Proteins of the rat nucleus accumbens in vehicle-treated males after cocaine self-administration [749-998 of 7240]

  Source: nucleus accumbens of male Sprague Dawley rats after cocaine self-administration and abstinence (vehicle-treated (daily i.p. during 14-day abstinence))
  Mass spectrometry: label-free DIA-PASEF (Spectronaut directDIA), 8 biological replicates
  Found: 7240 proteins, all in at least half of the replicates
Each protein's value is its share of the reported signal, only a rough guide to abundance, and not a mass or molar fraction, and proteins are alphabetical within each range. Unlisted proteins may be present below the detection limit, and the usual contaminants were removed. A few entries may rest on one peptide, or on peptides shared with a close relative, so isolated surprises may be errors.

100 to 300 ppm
gene	protein_id	name
Aak1	F1LRI7	AP2 associated kinase 1
Aars1	P50475	Alanine--tRNA ligase, cytoplasmic
Acly	P16638	ATP-citrate synthase
Actn4	A0A0G2K5U9	Alpha-actinin-4
Adam22	A0A8I5Y6E8	ADAM metallopeptidase domain 22
Adcy5	Q04400	Adenylate cyclase type 5
Add3	Q62847	Gamma-adducin
Ak2	A0A0G2JSG6	Adenylate kinase 2, mitochondrial
Ak3	Q6P2A5	GTP:AMP phosphotransferase AK3, mitochondrial
Akr1a1	P51635	Aldo-keto reductase family 1 member A1
Alcam	A0A8L2UHD3	CD166 antigen
Alkbh6	G3V9E2	AlkB homolog 6
Ankrd63	A0A8I6AAG2	Ankyrin repeat domain 63
Anp32a	A0A8I6A5S9	Acidic leucine-rich nuclear phosphoprotein 32 family member
Aqp4	A0A0G2K336	Aquaporin-4
Arfgap2	Q3MID3	ADP-ribosylation factor GTPase-activating protein 2
Arl8b	Q66HA6	ADP-ribosylation factor-like protein 8B
Armcx2	Q642B5	Armadillo repeat containing, X-linked 2
Arpc2	P85970	Actin-related protein 2/3 complex subunit 2
Arpc3	B2GV73	Actin-related protein 2/3 complex subunit 3
Arpc5l	A1L108	Actin-related protein 2/3 complex subunit 5-like protein
Atic	O35567	Bifunctional purine biosynthesis protein ATIC
Atp2b3	A0A0G2K9Q6	Calcium-transporting ATPase
Atp2b4	Q64542	Plasma membrane calcium-transporting ATPase 4
Auh	F1LU71	Methylglutaconyl-CoA hydratase, mitochondrial
Bdh1	P29147	D-beta-hydroxybutyrate dehydrogenase, mitochondrial
C2cd2l	A0A0G2K2V4	C2CD2-like
Cadm1	A0A0G2JUT1	Cell adhesion molecule 1
Cadps	A0A8I6A5K7	Calcium dependent secretion activator
Cadps2	A0A8I5ZKA3	Calcium dependent secretion activator 2
Calb1	P07171	Calbindin
Camk1	Q63450	Calcium/calmodulin-dependent protein kinase type 1
Capza2	Q3T1K5	F-actin-capping protein subunit alpha-2
Ccs	Q9JK72	Copper chaperone for superoxide dismutase
Cct6a	F7ELS2	T-complex protein 1 subunit zeta
Cd200	P04218	OX-2 membrane glycoprotein
Cdc37	Q63692	Hsp90 co-chaperone Cdc37
Cebpz	A0A8I6ASJ7	CCAAT/enhancer binding protein zeta
Chat	P32738	Choline O-acetyltransferase
Chchd3	A0A8I6AD55	Coiled-coil-helix-coiled-coil-helix domain containing 3
Clic4	G3V8C4	Chloride intracellular channel protein
Clip2	G3V949	CAP-GLY domain containing linker protein 2
Cntn2	A0A8I5ZJA8	Contactin 2
Cox7cl1	A0A8I6ADD5	Cytochrome c oxidase subunit 7C, mitochondrial
Cpe	P15087	Carboxypeptidase E
Cpt1a	P32198	Carnitine O-palmitoyltransferase 1, liver isoform
Ctnna1	Q5U302	Catenin alpha-1
Cyfip2	A0A0G2JT63	Cytoplasmic FMR1-interacting protein
Cyld	Q6TXJ6	Small ribosomal subunit protein eS1
Dbi	P11030	Acyl-CoA-binding protein
Dclk2	Q5MPA9	Serine/threonine-protein kinase DCLK2
Ddc	P14173	Aromatic-L-amino-acid decarboxylase
Ddx39b	Q63413	Spliceosome RNA helicase Ddx39b
Dhx9	A0A8I6ABZ7	RNA helicase
Dlg3	Q62936	Disks large homolog 3
Dlg4	P31016	Disks large homolog 4
Dlgap3	G3V7T8	DLG associated protein 3
Dmd	A0A8I6GKZ8	Dystrophin
Dnah14	A0A8I6AN36	Dynein heavy chain, cytosolic
Dnajc5	P60905	DnaJ homolog subfamily C member 5
Dpp6	P46101	A-type potassium channel modulatory protein DPP6
Dstn	Q7M0E3	Destrin
Dynll2	Q78P75	Dynein light chain 2, cytoplasmic
Eea1	A0A0G2K051	Early endosome antigen 1
Eef2	P05197	Elongation factor 2
Eif4h	Q5XI72	Eukaryotic translation initiation factor 4H
Elob	P62870	Elongin-B
Ensa	P60841	Alpha-endosulfine
Ermn	Q5RJL0	Ermin
Ermp1	Q6UPR8	Endoplasmic reticulum metallopeptidase 1
Erp29	P52555	Endoplasmic reticulum resident protein 29
Fahd2a	B2RYW9	Oxaloacetate tautomerase Fahd2a, mitochondrial
Fam171a2	D3ZT47	Family with sequence similarity 171, member A2
Gabbr1	Q9Z0U4	Gamma-aminobutyric acid type B receptor subunit 1
Ganab	A0A8I6GFL3	Glucosidase II alpha subunit
Gars1	Q5I0G4	Glycine--tRNA ligase
Gcsh	Q5I0P2	Glycine cleavage system H protein, mitochondrial
Gda	A0A8I6AI81	Guanine deaminase
Gdap1	D4A5X7	Ganglioside-induced differentiation-associated-protein 1
GLTP	B0BNM9	Glycolipid transfer protein
Gnal	A0A0G2K795	G protein subunit alpha L
Gnb2	P54313	Guanine nucleotide-binding protein G(I)/G(S)/G(T) subunit beta-2
Gprin1	A0A8I6AJM0	G protein-regulated inducer of neurite outgrowth 1
Gria1	P19490	Glutamate receptor 1
H1-0	P43278	Histone H1.0
H1-5	D3ZBN0	Histone H1.5
H4f3	M0R7B4	H1.3 linker histone, cluster member
Hapln1	P03994	Hyaluronan and proteoglycan link protein 1
Hbb-b1	Q62669	Globin a1
Hepacam	A0A8I6B3X3	Hepatic and glial cell adhesion molecule
Hk2	P27881	Hexokinase-2
Hnrnpu	Q6IMY8	Heterogeneous nuclear ribonucleoprotein U
Hnrnpul2	D4ABT8	Heterogeneous nuclear ribonucleoprotein U-like 2
Hp1bp3	Q6P747	Heterochromatin protein 1-binding protein 3
Hpcal1	P62749	Hippocalcin-like protein 1
Hsph1	Q66HA8	Heat shock protein 105 kDa
Hyou1	A0A8J8XLC6	Hypoxia up-regulated protein 1
Iars2	A0A0G2K261	isoleucine--tRNA ligase
Il1rap	D1M8S3	Interleukin 1 receptor accessory protein
Immt	A0A0G2JVH4	MICOS complex subunit MIC60
Kcnc1	P25122	Voltage-gated potassium channel KCNC1
Kif5c	P56536	Kinesin heavy chain isoform 5C
L1cam	A0A8I6AJJ1	L1 cell adhesion molecule
Lamb2	M0R6K0	Laminin subunit beta 2
Lasp1	Q99MZ8	LIM and SH3 domain protein 1
Lman2l	A0A8I6G604	Lectin, mannose-binding 2-like
Lmo7	A0A8I6AMI4	LIM domain 7
Lrrfip2	A0A8I5ZMY2	Leucine-rich repeat flightless-interacting protein 2
Ly6h	A0A096MJ69	Lymphocyte antigen 6 family member H
Map4	A0A0G2JW88	Microtubule-associated protein
Mapk3	P21708	Mitogen-activated protein kinase 3
Mat2a	A0A8I6ALA1	S-adenosylmethionine synthase
Mink1	A0A8I6B5X1	non-specific serine/threonine protein kinase
Mmrn2	A0A8I6GHU7	Multimerin 2
Mpp2	D3ZAA9	MAGUK p55 subfamily member 2
Msn	A0A8I5ZUJ9	Moesin
Mt-nd4l	P05507	NADH-ubiquinone oxidoreductase chain 4L
Myh14	A0A0G2K3H1	Myosin heavy chain 14
Myl10	A0A8I5ZS23	Myosin light chain 10
Myl6	Q64119	Myosin light polypeptide 6
Nap1l1	A0A8I6A6I2	Nucleosome assembly protein 1-like 1
Nbea	A0A8I6AB61	Neurobeachin
Ncald	Q5PQN0	Neurocalcin-delta
Ncam2	A0A0G2K7P9	Neural cell adhesion molecule 2
Ndufa7	A9UMV9	NADH dehydrogenase [ubiquinone] 1 alpha subcomplex subunit 7
Ndufb4	F1LPG5	NADH dehydrogenase [ubiquinone] 1 beta subcomplex subunit 4
Ndufb7	D3ZLT1	NADH dehydrogenase [ubiquinone] 1 beta subcomplex subunit 7
Necap1	P69682	Adaptin ear-binding coat-associated protein 1
Ngef	G3V856	Neuronal guanine nucleotide exchange factor
Nherf1	Q9JJ19	Na(+)/H(+) exchange regulatory cofactor NHE-RF1
Nudt14	A0A8I6G8A4	Nudix hydrolase 14
Ogfr	Q9QXY4	Opioid growth factor receptor
Ogt	A0A0G2K3V4	UDP-N-acetylglucosamine--peptide N-acetylglucosaminyltransferase 110 kDa subunit
Pafah1b1	P63004	Platelet-activating factor acetylhydrolase IB subunit alpha
Pak3	Q62829	Serine/threonine-protein kinase PAK 3
Pbdc1	A0A8I6GM43	Polysaccharide biosynthesis domain containing 1
Pc	P52873	Pyruvate carboxylase, mitochondrial
Pcbp1	A0A8I6AH91	Poly(rC) binding protein 1
Pcbp2	A0A0G2KBC5	Poly(rC) binding protein 2
Pcmt1	P22062	Protein-L-isoaspartate(D-aspartate) O-methyltransferase
Pcyox1	Q99ML5	Prenylcysteine oxidase 1
Pde2a	Q01062	cGMP-dependent 3',5'-cyclic phosphodiesterase
Pdk1	Q63065	[Pyruvate dehydrogenase (acetyl-transferring)] kinase isozyme 1, mitochondrial
Pdxk	G3V647	Pyridoxal kinase
Pdxp	Q8VD52	Chronophin
Pef1	Q641Z8	Peflin
Pfas	D4AB17	phosphoribosylformylglycinamidine synthase
Pfn2	Q9EPC6	Profilin-2
Pgam5	G3V9N1	Serine/threonine-protein phosphatase PGAM5, mitochondrial
Pgd	P85968	6-phosphogluconate dehydrogenase, decarboxylating
Pgm1	A6JRM5	Phosphoglucomutase-1
Pgm3	B2RYN0	Phosphoacetylglucosamine mutase
Plcb1	P10687	1-phosphatidylinositol 4,5-bisphosphate phosphodiesterase beta-1
Pnp	P85973	Purine nucleoside phosphorylase
Ppm1k	A6K136	Protein phosphatase Mn(2+)-dependent 1K
Ppp1r7	Q5HZV9	Protein phosphatase 1 regulatory subunit 7
Ppp1r9b	O35274	Neurabin-2
Prkce	Q6DUV1	Protein kinase C epsilon type
Psma1	P18420	Proteasome subunit alpha type-1
Psma2	P17220	Proteasome subunit alpha type-2
Psma3	P18422	Proteasome subunit alpha type-3
Psma7	A0A0G2K0W9	Proteasome subunit alpha type
Psmb3	P40112	Proteasome subunit beta type-3
Psmb4	G3V8U9	Proteasome subunit beta type-4
Psmb6	P28073	Proteasome subunit beta type-6
Psmd12	Q5XIC6	Proteasome (Prosome, macropain) 26S subunit, non-ATPase, 12
Psmd3	A6HIT6	Proteasome (Prosome, macropain) 26S subunit, non-ATPase, 3
Ptma	P06302	Prothymosin alpha
Pygb	P53534	Glycogen phosphorylase, brain form
Qars1	Q66H61	Glutamine--tRNA ligase
Rab11b	O35509	Ras-related protein Rab-11B
Rab7a	P09527	Ras-related protein Rab-7a
Rabl6	D3ZKQ4	RAB, member RAS oncogene family-like 6
Rap1gds1	A0A0G2K1D2	Rap1 GTPase-GDP dissociation stimulator 1
Rbmxrtl	P84586	RNA-binding motif protein, X chromosome retrogene-like
Reep5	B2RZ37	Receptor expression-enhancing protein 5
Rgs7	P49803	Regulator of G-protein signaling 7
Rhog	Q32PX6	Ras homolog family member G
Rhot1	A0A0G2K777	Ras homolog family member T1
Rock2	A0A0G2K5N6	Rho-associated protein kinase
Rph3a	F1LPB9	Rabphilin 3A
Rpl11	P62914	Large ribosomal subunit protein uL5
Rpl23	P62832	Large ribosomal subunit protein uL14
Rpl34	A6HVR9	Large ribosomal subunit protein eL34
Rpl4	Q6P3V9	Large ribosomal subunit protein uL4
Rpl7	P05426	Large ribosomal subunit protein uL30
Rpl7-ps3	Q7TP62	Ab2-073
Rpl7a	P62425	Large ribosomal subunit protein eL8
Rplp2	P02401	Large ribosomal subunit protein P2
Rps2	P27952	Small ribosomal subunit protein uS5
Rps20	P60868	Small ribosomal subunit protein uS10
Rps25	P62853	Small ribosomal subunit protein eS25
Rps26	P62856	Small ribosomal subunit protein eS26
Rps3a	P49242	Small ribosomal subunit protein eS1
Rps4x	P62703	Small ribosomal subunit protein eS4
Rps6	P62755	Small ribosomal subunit protein eS6
Rps7	P62083	Small ribosomal subunit protein eS7
Rps8	P62243	Small ribosomal subunit protein eS8
Rrbp1	F1M853	Ribosome binding protein 1
Sacs	A0A8I6ATI0	Sacsin molecular chaperone
Scp2	P11915	Sterol carrier protein 2
Scrn1	Q6AY84	Secernin-1
Sf3b1	G3V7T6	Splicing factor 3b, subunit 1
Sfxn5	Q8CFD0	Sideroflexin-5
Sgta	O70593	Small glutamine-rich tetratricopeptide repeat-containing protein alpha
Sh3gl3	O35180	Endophilin-A3
Shank3	A0A0U1RS13	SH3 and multiple ankyrin repeat domains 3
Slc12a2	E9PTX9	Solute carrier family 12 member 2
Slc1a4	A6JQ21	Amino acid transporter
Slc25a20	P97521	Mitochondrial carnitine/acylcarnitine carrier protein
Slc2a3	A0A0G2JT05	Solute carrier family 2, facilitated glucose transporter member 3
Slc6a1	P23978	Sodium- and chloride-dependent GABA transporter 1
Slc6a11	P31647	Sodium- and chloride-dependent GABA transporter 3
Slc7a5	Q63016	Large neutral amino acids transporter small subunit 1
Snx3	Q5U211	Sorting nexin-3
Snx6	A0A8I5ZS69	Sorting nexin
Spg7	Q7TT47	Mitochondrial inner membrane m-AAA protease component paraplegin
Src	Q9WUD9	Proto-oncogene tyrosine-protein kinase Src
Srcin1	Q9QXY2	SRC kinase signaling inhibitor 1
Srsf2	Q6PDU1	Serine/arginine-rich splicing factor 2
Srsf3	A0A8I6A2P1	Serine and arginine rich splicing factor 3
Stip1	O35814	Stress-induced-phosphoprotein 1
Stum	A0A8I6ATN0	Stum, mechanosensory transduction mediator homolog
Sult1a1	P17988	Sulfotransferase 1A1
Sumo3	Q5XIF4	Small ubiquitin-related modifier 3
Sv2b	Q63564	Synaptic vesicle glycoprotein 2B
Syncrip	A0A0G2K9J1	Synaptotagmin binding, cytoplasmic RNA interacting protein
Syngap1	Q9QUH6	Ras/Rap GTPase-activating protein SynGAP
Synj1	D4ABN3	phosphoinositide 5-phosphatase
Synj2bp	Q9WVJ4	Synaptojanin-2-binding protein
Tbrg4	Q5M9G9	FAST kinase domain-containing protein 4
Tecr	Q64232	Very-long-chain enoyl-CoA reductase
Tenm4	F1LZ38	Teneurin transmembrane protein 4
Thnsl1	E9PTK4	Threonine synthase-like 1
Ticam2	D3ZXR7	TIR domain containing adaptor molecule 2
Timm44	O35094	Mitochondrial import inner membrane translocase subunit TIM44
Tomm20	Q62760	Mitochondrial import receptor subunit TOM20 homolog
Tprg1l	A8WCF8	Tumor protein p63-regulated gene 1-like protein
Tst	P24329	Thiosulfate sulfurtransferase
Txn	P11232	Thioredoxin
Ube2l3	D3Z8W5	E2 ubiquitin-conjugating enzyme
Ugp2	A0A0G2K542	UTP--glucose-1-phosphate uridylyltransferase
Upf1	A0A0U1RS25	UPF1, RNA helicase and ATPase
Vac14	Q80W92	Protein VAC14 homolog
Vars1	Q04462	Valine--tRNA ligase
Vcan	D4A8Y6	Versican core protein
Vps35	G3V8A5	Vacuolar protein sorting-associated protein 35
Vwa8	A0A0G2K3W1	von Willebrand factor A domain containing 8
Wfs1	E9PT53	Wolframin ER transmembrane glycoprotein
Ykt6	Q5EGY4	Synaptobrevin homolog YKT6